# PP_5641 – Uncharacterized protein, Pseudomonas putida

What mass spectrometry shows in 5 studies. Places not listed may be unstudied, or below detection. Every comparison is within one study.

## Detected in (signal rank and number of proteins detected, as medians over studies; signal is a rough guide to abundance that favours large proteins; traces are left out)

• cultured cells	rank 1100 of 2600 (5 studies, 630 to 1200)

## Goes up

• Pseudomonas putida KT2440 cells in early exponential growth; 0.2 mM NaF vs no NaF in crcB deletion: 1.7-fold (n=3)
• Pseudomonas putida KT2440 cells; 50 uM PQQ vs DMSO, start-phase culture: 1.5-fold (n=4)

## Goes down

• Pseudomonas putida KT2440 CRISPRi strains engineered for isoprenol production; CRISPRi PP_0751+PP_0814+PP_4189 vs control strain: 1.5-fold (n=3)
• Pseudomonas putida KT2440 CRISPRi strains engineered for isoprenol production; CRISPRi PP_0751+PP_1317 vs control strain: 2-fold (n=3)
• Pseudomonas putida KT2440 CRISPRi strains engineered for isoprenol production; CRISPRi PP_0751+PP_4191 vs control strain: 2.5-fold (n=3)